non-specific serine/threonine protein kinase (PAK1), Macaca mulatta

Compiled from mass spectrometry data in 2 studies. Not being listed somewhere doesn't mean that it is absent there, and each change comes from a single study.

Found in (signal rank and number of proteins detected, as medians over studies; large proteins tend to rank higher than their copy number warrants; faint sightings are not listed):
- superior temporal gyrus  #330 of 6000 (1 study)
- frontal pole  #400 of 6000 (1 study)
- supramarginal gyrus  #470 of 6200 (1 study)
- hippocampus  #570 of 5800 (1 study)
- hypothalamus  #690 of 6100 (1 study)
- entorhinal cortex  #410 of 1300 (1 study)
- spleen  #970 of 6400 (1 study)
- primary visual cortex  #430 of 1200 (1 study)
- thymus  #1100 of 6800 (1 study)
- lung  #1100 of 6200 (1 study)
- dorsolateral prefrontal cortex  #520 of 1100 (1 study)
- fallopian tube  #1400 of 6400 (1 study)
- stomach  #1500 of 6600 (1 study)
- pituitary gland  #1800 of 7200 (1 study)
- ovary  #1400 of 4400 (1 study)
- duodenum  #1700 of 5900 (1 study)
- ileocecum  #1700 of 5300 (1 study)
- aortic arch  #1700 of 4800 (1 study)
- cecum  #2000 of 6500 (1 study)
- skin of back  #1800 of 5300 (1 study)
- pancreas  #2000 of 5300 (1 study)
- adrenal gland  #3000 of 7100 (1 study)
- thyroid gland  #2800 of 5000 (1 study)
- kidney  #3100 of 5900 (1 study)